SAMS (S-adenosylmethionine synthase) in Triticum aestivum [B0LXM0]

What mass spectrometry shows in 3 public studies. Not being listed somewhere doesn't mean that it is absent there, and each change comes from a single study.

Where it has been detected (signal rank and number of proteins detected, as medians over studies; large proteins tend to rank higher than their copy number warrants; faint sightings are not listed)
root | rank 610 of 6100 (1 study)
leaf | rank 780 of 4100 (1 study)
sourdough (microbial community with Triticum aestivum) | rank 1500 of 2500 (1 study)